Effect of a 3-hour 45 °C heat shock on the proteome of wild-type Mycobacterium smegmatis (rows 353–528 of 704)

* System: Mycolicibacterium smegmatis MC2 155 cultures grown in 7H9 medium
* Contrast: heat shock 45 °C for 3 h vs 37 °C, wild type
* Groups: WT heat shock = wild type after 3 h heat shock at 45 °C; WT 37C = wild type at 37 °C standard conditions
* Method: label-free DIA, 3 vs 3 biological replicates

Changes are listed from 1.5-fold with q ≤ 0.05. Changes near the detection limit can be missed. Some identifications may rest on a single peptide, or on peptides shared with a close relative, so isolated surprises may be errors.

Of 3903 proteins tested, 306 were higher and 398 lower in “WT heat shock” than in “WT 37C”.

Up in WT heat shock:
* MSMEG_5817 Bacterial SCP orthologue domain-containing protein [A0R4F7] | 1.8-fold, 3/3 agree
* MSMEG_6284 Cyclopropane-fatty-acyl-phospholipid synthase [A0R5R5] | 1.8-fold, 3/3 agree
* MSMEG_3685 Transmembrane protein [A0QYK0] | 1.8-fold, 3/3 agree
* MSMEG_3465 Acyl-CoA synthase [A0QXY1] | 1.8-fold, 3/3 agree
* MSMEG_0973 Conserved membrane protein [A0QR37] | 1.8-fold, 3/3 agree
* MSMEG_6186 Thioredoxin domain-containing protein [A0R5G8] | 1.8-fold, 3/3 agree
* MSMEG_2517 Hydrolase, alpha/beta fold family protein, putative [A0QVB5] | 1.8-fold, 3/3 agree
* MSMEG_3254 RDD family protein, putative [A0QXC7] | 1.8-fold, 3/3 agree
* MSMEG_0683 SnoaL-like domain-containing protein [A0QQA3] | 1.8-fold, 3/3 agree
* MSMEG_0225 MmpL4 protein [A0QP02] | 1.8-fold, 3/3 agree
* MSMEG_6802 ABC transporter ATP-binding protein [A0R771] | 1.8-fold, 3/3 agree
* MSMEG_5658 Epoxide hydrolase [A0R403] | 1.8-fold, 3/3 agree
* MSMEG_5204 Oxidoreductase, short chain dehydrogenase/reductase family protein [A0R2R2] | 1.8-fold, 3/3 agree
* MSMEG_4121 GntR-family protein transcriptional regulator [A0QZR5] | 1.8-fold, 3/3 agree
* MSMEG_2596 Peptidase C26 [A0QVJ5] | 1.8-fold, 3/3 agree
* MSMEG_5909 Oxidoreductase [A0R4P7] | 1.8-fold, 3/3 agree
* MSMEG_1067 VOC domain-containing protein [A0QRC5] | 1.8-fold, 3/3 agree
* add Adenosine deaminase [A0QT14] | 1.7-fold, 3/3 agree
* MSMEG_3375 Alcohol dehydrogenase [A0QXP3] | 1.7-fold, 3/3 agree
* MSMEG_6594 Amino acid ABC transporter, permease protein, 3-TM region, His/Glu/Gln/Arg/opine [A0R6L8] | 1.7-fold, 3/3 agree
* soxR Redox-sensitive transcriptional activator SoxR [A0R3F1] | 1.7-fold, 3/3 agree
* MSMEG_5838 TetR-family protein transcriptional regulator [A0R4H7] | 1.7-fold, 3/3 agree
* MSMEG_1030 Monooxygenase [A0QR91] | 1.7-fold, 3/3 agree
* MSMEG_1098 Acyl-CoA synthase [A0QRF5] | 1.7-fold, 3/3 agree
* MSMEG_0042 TetR-family protein transcriptional regulator [A0QNH2] | 1.7-fold, 3/3 agree
* MSMEG_1125 Regulatory protein, ArsR [A0QRI1] | 1.7-fold, 3/3 agree
* MSMEG_6099 Probable conserved transmembrane protein rich in alanine [A0R582] | 1.7-fold, 3/3 agree
* MSMEG_6005 RNA polymerase subunit sigma-70 [A0R4Z3] | 1.7-fold, 3/3 agree
* MSMEG_1389 PaaX domain-containing protein, C-domain protein [A0QS87] | 1.7-fold, 3/3 agree
* MSMEG_2444 Dienelactone hydrolase family protein [A0QV46] | 1.7-fold, 3/3 agree
* MSMEG_5032 Putative transcriptional regulator [A0R295] | 1.7-fold, 3/3 agree
* MSMEG_4962 RemO protein [A0R226] | 1.7-fold, 3/3 agree
* MSMEG_0690 Iron-sulfur cluster-binding protein [A0QQB0] | 1.7-fold, 3/3 agree
* MSMEG_0469 Transcriptional regulatory protein PadR [A0QPP3] | 1.7-fold, 3/3 agree
* MSMEG_4681 DUF1542 domain-containing protein [A0R1A4] | 1.7-fold, 3/3 agree
* MSMEG_3154 Membrane protein implicated in regulation of membrane protease activity [A0QX31] | 1.7-fold, 3/3 agree
* MSMEG_0562 ABC transporter [A0QPY6] | 1.7-fold, 3/3 agree
* MSMEG_4401 Phosphonoacetaldehyde hydrolase [A0R0I8] | 1.7-fold, 3/3 agree
* MSMEG_5218 Ester cyclase [A0R2S6] | 1.7-fold, 3/3 agree
* MSMEG_5457 Shikimate 5-dehydrogenase [A0R3F8] | 1.7-fold, 3/3 agree
* MSMEG_6173 Morphological differentiation-associated protein [A0R5F5] | 1.7-fold, 3/3 agree
* MSMEG_6220 Lipoprotein [A0R5K1] | 1.7-fold, 3/3 agree
* MSMEG_1379 FAD dependent oxidoreductase domain-containing protein [A0QS77] | 1.7-fold, 3/3 agree
* MSMEG_5444 RNA polymerase sigma-70 factor, TIGR02957 family protein [A0R3E5] | 1.7-fold, 3/3 agree
* rseA Anti-sigma-E factor RseA [A0R2D3] | 1.7-fold, 3/3 agree
* MSMEG_0642 Hypothetical ABC transporter permease protein YliD [A0QQ64] | 1.7-fold, 3/3 agree
* MSMEG_0949 HAD-superfamily protein subfamily protein IB hydrolase, TIGR01490 [A0QR14] | 1.6-fold, 3/3 agree
* MSMEG_5870 Sensor histidine kinase PhoR [A0R4L0] | 1.6-fold, 3/3 agree
* MSMEG_2770 Probable conserved integral membrane alanine and leucine rich protein [A0QW12] | 1.6-fold, 3/3 agree
* MSMEG_3630 Transcriptional repressor, CopY family protein [A0QYE5] | 1.6-fold, 3/3 agree
* MSMEG_5073 Putative O-methyltransferase MSMEG_5073/MSMEI_4947 [A0R2D5] | 1.6-fold, 3/3 agree
* MSMEG_3822 Regulatory protein GntR, HTH [A0QYX6] | 1.6-fold, 3/3 agree
* mtrA DNA-binding response regulator MtrA [A0QTK2] | 1.6-fold, 3/3 agree
* MSMEG_2744 Thymidylate synthase [A0QVY9] | 1.6-fold, 3/3 agree
* MSMEG_1889 Putative ribosome small subunit-dependent GTPase RsgA [A0QTL7] | 1.6-fold, 3/3 agree
* MSMEG_0593 LUD domain-containing protein [A0QQ16] | 1.6-fold, 3/3 agree
* MSMEG_0605 Alpha/beta hydrolase [A0QQ28] | 1.6-fold, 3/3 agree
* mutT1 8-oxo-(d)GTP phosphatase [A0QUZ2] | 1.6-fold, 3/3 agree
* MSMEG_4570 Circularly permuted ATPgrasp domain-containing protein [A0R101] | 1.6-fold, 3/3 agree
* MSMEG_6815 Secreted protein [A0R782] | 1.6-fold, 3/3 agree
* MSMEG_4196 LppL protein [A0QZY7] | 1.6-fold, 3/3 agree
* ligC DNA ligase C1 [A0R5T2] | 1.6-fold, 3/3 agree
* MSMEG_0544 Transcriptional regulator [A0QPW6] | 1.6-fold, 3/3 agree
* MSMEG_2690 DNA translocase FtsK [A0QVT6] | 1.6-fold, 3/3 agree
* MSMEG_0604 Glyoxylate reductase [A0QQ27] | 1.6-fold, 3/3 agree
* MSMEG_0833 Fis family transcriptional regulator [A0QQP9] | 1.6-fold, 3/3 agree
* MSMEG_5924 Lipoprotein LpqN [A0R4R2] | 1.6-fold, 3/3 agree
* MSMEG_0917 Transmembrane protein [A0QQY2] | 1.6-fold, 3/3 agree
* MSMEG_2195 Transcriptional regulator, TetR family protein [A0QUG1] | 1.6-fold, 3/3 agree
* MSMEG_5088 Tetratricopeptide repeat family protein [A0R2F0] | 1.6-fold, 3/3 agree
* MSMEG_5644 Membrane protein [A0R3Z0] | 1.6-fold, 3/3 agree
* MSMEG_1029 Probable transcriptional regulatory protein [A0QR90] | 1.6-fold, 3/3 agree
* MSMEG_0268 Transcriptional regulator, GntR family protein [A0QP45] | 1.6-fold, 3/3 agree
* MSMEG_3234 Integral membrane protein [A0QXA9] | 1.6-fold, 3/3 agree
* MSMEG_2030 Transcriptional regulator, TetR family protein [A0QU04] | 1.6-fold, 3/3 agree
* MSMEG_1369 LacI-family protein transcriptional regulator [A0QS67] | 1.6-fold, 3/3 agree
* MSMEG_3594 Anthranilate dioxygenase reductase [A0QYA9] | 1.6-fold, 3/3 agree
* MSMEG_5545 Formamidopyrimidine-DNA glycosylase [A0R3P4] | 1.6-fold, 3/3 agree
* orB Alpha oxoglutarate ferredoxin oxidoreductase, beta subunit [A0R170] | 1.6-fold, 3/3 agree
* MSMEG_4470 ABC transporter [A0R0Q5] | 1.6-fold, 3/3 agree
* uvrC UvrABC system protein C [A0QWV6] | 1.6-fold, 3/3 agree
* MSMEG_6081 Uncharacterized protein [A0R565] | 1.6-fold, 3/3 agree
* eltD Erythritol/L-threitol dehydrogenase [A0QXD8] | 1.6-fold, 3/3 agree
* MSMEG_6092 Lsr2 protein [A0R576] | 1.6-fold, 3/3 agree
* MSMEG_5514 Lipoprotein LpqN [A0R3L3] | 1.6-fold, 3/3 agree
* MSMEG_0918 Transcriptional regulator, XRE family protein [A0QQY3] | 1.6-fold, 3/3 agree
* mpa Proteasome-associated ATPase [A0QZ54] | 1.6-fold, 3/3 agree
* MSMEG_0362 Amidohydrolase 2 [A0QPD7] | 1.6-fold, 3/3 agree

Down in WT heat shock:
* MSMEG_4119 3-hydroxybutyryl-CoA dehydratase [A0QZR3] | 2.4-fold, 3/3 agree
* MSMEG_6617 Nudix hydrolase [A0R6P0] | 2.4-fold, 3/3 agree
* MSMEG_4975 Flavin-nucleotide-binding protein [A0R238] | 2.4-fold, 3/3 agree
* MSMEG_6459 Ferredoxin-dependent glutamate synthase 1 [A0R684] | 2.4-fold, 3/3 agree
* car NAD dependent epimerase/dehydratase family protein [A0QWI7] | 2.4-fold, 3/3 agree
* MSMEG_0219 RNA polymerase sigma factor [A0QNZ6] | 2.3-fold, 3/3 agree
* whiB Transcriptional regulator WhiB [A0QTP7] | 2.3-fold, 3/3 agree
* MSMEG_3449 DNA-binding protein [A0QXW5] | 2.3-fold, 3/3 agree
* esxA ESAT-6-like protein EsxA [A0QNJ6] | 2.3-fold, 3/3 agree
* MSMEG_5143 HTH-type transcriptional regulator DegA [A0R2K1] | 2.3-fold, 3/3 agree
* MSMEG_1861 Uncharacterized protein [A0QTI9] | 2.3-fold, 3/3 agree
* MSMEG_5090 Uncharacterized protein [A0R2F2] | 2.3-fold, 3/3 agree
* rnhA Ribonuclease H [A0R3Q8] | 2.3-fold, 3/3 agree
* MSMEG_0613 ER-bound oxygenase mpaB/mpaB'/Rubber oxygenase catalytic domain-containing protein [A0QQ36] | 2.3-fold, 3/3 agree
* MSMEG_1429 Cytochrome P450-terp [A0QSC5] | 2.3-fold, 3/3 agree
* MSMEG_3395 Short chain dehydrogenase [A0QXR3] | 2.3-fold, 3/3 agree
* MSMEG_4912 Putative helicase [A0R1X9] | 2.3-fold, 3/3 agree
* MSMEG_0155 Transcriptional regulator [A0QNT3] | 2.3-fold, 3/3 agree
* MSMEG_5804 Uncharacterized protein [A0R4E4] | 2.3-fold, 3/3 agree
* MSMEG_1200 Serine/threonine-protein kinase PknD [A0QRQ4] | 2.2-fold, 3/3 agree
* MSMEG_1666 RNA polymerase sigma-70 factor [A0QT05] | 2.2-fold, 3/3 agree
* MSMEG_1291 Putative oxidoreductase [A0QRZ3] | 2.2-fold, 3/3 agree
* MSMEG_5747 Uncharacterized protein [A0R492] | 2.2-fold, 3/3 agree
* MSMEG_6561 Nonspecific lipid-transfer protein [A0R6I5] | 2.2-fold, 3/3 agree
* MSMEG_6730 Putative oxidoreductase YdbC [A0R6Z9] | 2.2-fold, 3/3 agree
* secBL SecB-like chaperone SmegB [A0QUB2] | 2.2-fold, 3/3 agree
* MSMEG_0824 KANL3/Tex30 alpha/beta hydrolase-like domain-containing protein [A0QQP0] | 2.2-fold, 3/3 agree
* MSMEG_4685 Oxidoreductase [A0R1A9] | 2.2-fold, 3/3 agree
* MSMEG_6710 Hydrolase, alpha/beta fold family protein [A0R6Y0] | 2.2-fold, 3/3 agree
* thiS Thiamine biosynthesis protein ThiS [A0QQK9] | 2.2-fold, 3/3 agree
* MSMEG_5961 Glycosyl transferase, group 2 family protein, putative [A0R4U9] | 2.2-fold, 3/3 agree
* MSMEG_5819 Pyridoxamine 5'-phosphate oxidase family protein [A0R4F9] | 2.2-fold, 3/3 agree
* metXA Homoserine O-acetyltransferase [A0QSZ0] | 2.2-fold, 3/3 agree
* MSMEG_6540 Virulence factor Mce family protein [A0R6G4] | 2.1-fold, 3/3 agree
* MSMEG_1854 Valosin containing protein-1 [A0QTI2] | 2.1-fold, 3/3 agree
* MSMEG_0901 DUF779 domain-containing protein [A0QQW6] | 2.1-fold, 3/3 agree
* MSMEG_0335 Enoyl-CoA hydratase/isomerase [A0QPB0] | 2.1-fold, 3/3 agree
* MSMEG_2354 Oxidoreductase [A0QUV9] | 2.1-fold, 3/3 agree
* MSMEG_6458 Glutamate synthase, small subunit [A0R683] | 2.1-fold, 3/3 agree
* MSMEG_1764 L-lysine-epsilon aminotransferase [A0QT98] | 2.1-fold, 3/3 agree
* MSMEG_2947 Polyketide cyclase [A0QWH8] | 2.1-fold, 3/3 agree
* pks Polyketide synthase [Q3L885] | 2.1-fold, 3/3 agree
* eccA3 ESX-3 secretion system protein EccA3 [A0QQ38] | 2.1-fold, 3/3 agree
* MSMEG_4829 Cytochrome P450 [A0R1P7] | 2.1-fold, 3/3 agree
* MSMEG_2920 Aldo/keto reductase [A0QWF1] | 2.1-fold, 3/3 agree
* MSMEG_5678 Glyoxalase/bleomycin resistance protein/dioxygenase [A0R423] | 2.1-fold, 3/3 agree
* MSMEG_2575 Transmembrane protein [A0QVH4] | 2.1-fold, 3/3 agree
* MSMEG_0146 Mosc domain protein [A0QNS4] | 2.1-fold, 3/3 agree
* MSMEG_1395 Lipoprotein, putative [A0QS93] | 2-fold, 3/3 agree
* MSMEG_6297 Aldehyde dehydrogenase [A0R5S7] | 2-fold, 3/3 agree
* MSMEG_5591 Replication protein [A0R3T7] | 2-fold, 3/3 agree
* MSMEG_2381 Peptidase S9 prolyl oligopeptidase catalytic domain-containing protein [A0QUY5] | 2-fold, 3/3 agree
* cspA Probable cold shock protein A [A0R5E1] | 2-fold, 3/3 agree
* MSMEG_1352 Hydrolase, alpha/beta fold family protein [A0QS51] | 2-fold, 3/3 agree
* MSMEG_4165 [NAD+] benzaldehyde dehydrogenase [A0QZV7] | 2-fold, 3/3 agree
* MSMEG_4389 Monooxygenase, NtaA/SnaA/SoxA family protein [A0R0H6] | 2-fold, 3/3 agree
* MSMEG_3343 Uncharacterized protein [A0QXL2] | 2-fold, 3/3 agree
* MSMEG_4553 GAF domain, putative [A0R0Y6] | 2-fold, 3/3 agree
* carD RNA polymerase-binding transcription factor CarD [A0R561] | 2-fold, 3/3 agree
* MSMEG_2368 Transcriptional regulator, TetR family protein domain protein, putative [A0QUX2] | 2-fold, 3/3 agree
* MSMEG_2804 Two-component system sensor kinase [A0QW47] | 2-fold, 3/3 agree
* MSMEG_3693 Cytochrome P450 monooxygenase [A0QYK7] | 2-fold, 3/3 agree
* MSMEG_5027 Glyoxalase family protein [A0R290] | 2-fold, 3/3 agree
* MSMEG_6789 Transcriptional regulator, GntR family protein [A0R759] | 2-fold, 3/3 agree
* MSMEG_6541 Anti-sigma factor antagonist [A0R6G6] | 2-fold, 3/3 agree
* MSMEG_2068 DUF6285 domain-containing protein [A0QU41] | 2-fold, 3/3 agree
* MSMEG_6580 Transcriptional regulator family protein [A0R6K4] | 1.9-fold, 3/3 agree
* MSMEG_2405 MarR-family protein transcriptional regulator [A0QV07] | 1.9-fold, 3/3 agree
* MSMEG_2733 Uncharacterized protein [A0QVX8] | 1.9-fold, 3/3 agree
* MSMEG_0444 Agmatine deiminase [A0QPL9] | 1.9-fold, 3/3 agree
* MSMEG_2637 Oxidoreductase, Gfo/Idh/MocA family protein [A0QVN6] | 1.9-fold, 3/3 agree
* MSMEG_1349 Dgpf domain family protein [A0QS48] | 1.9-fold, 3/3 agree
* rpmD Large ribosomal subunit protein uL30 [A0QSG7] | 1.9-fold, 3/3 agree
* eccE3 ESX-3 secretion system protein EccE3 [A0QQ48] | 1.9-fold, 3/3 agree
* MSMEG_6722 ER-bound oxygenase mpaB/mpaB'/Rubber oxygenase catalytic domain-containing protein [A0R6Z2] | 1.9-fold, 3/3 agree
* MSMEG_4005 Calcium-binding protein [A0QZF3] | 1.9-fold, 3/3 agree
* espG1 ESX-1 secretion-associated protein EspG1 [A0QNI7] | 1.9-fold, 3/3 agree
* MSMEG_0445 Amidohydrolase family protein [A0QPM0] | 1.9-fold, 3/3 agree
* MSMEG_1008 2-isopropylmalate synthase LeuA allosteric (dimerisation) domain-containing protein [A0QR71] | 1.9-fold, 3/3 agree
* MSMEG_4093 Oxidoreductase, aldo/keto reductase family protein [A0QZN7] | 1.9-fold, 3/3 agree
* MSMEG_0334 Acetyl-/propionyl-coenzyme A carboxylase alpha chain [A0QPA9] | 1.9-fold, 3/3 agree
* MSMEG_1910 Muconate cycloisomerase [A0QTN8] | 1.9-fold, 3/3 agree
* ychF Ribosome-binding ATPase YchF [A0R2T0] | 1.9-fold, 3/3 agree
* MSMEG_6396 Antigen 85-C [A0R621] | 1.9-fold, 3/3 agree
* MSMEG_6560 Acyl dehydratase [A0R6I4] | 1.9-fold, 3/3 agree
* MSMEG_0944 DNA binding domain, excisionase family protein [A0QR09] | 1.9-fold, 3/3 agree
* MSMEG_0352 Mammalian cell entry protein [A0QPC7] | 1.9-fold, 3/3 agree
* mbtM Medium/long-chain-fatty-acid--[acyl-carrier-protein] ligase MbtM [A0QUA1] | 1.9-fold, 3/3 agree